**10-Nitrolinoleic acid**

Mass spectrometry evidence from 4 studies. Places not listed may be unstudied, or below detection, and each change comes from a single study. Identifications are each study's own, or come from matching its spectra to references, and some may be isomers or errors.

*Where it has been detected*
  blood plasma (Homo sapiens); 2 studies
  liver (Mus musculus); 1 study
  adipose tissue (Ovis aries); 1 study
  carotid artery (Ovis aries); 1 study
  pulmonary artery (Ovis aries); 1 study
  uterine artery (Ovis aries); 1 study

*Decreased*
  chronic hypoxia vs normoxia — adipose tissue of 2-week-old newborn lambs — 3× (n=5)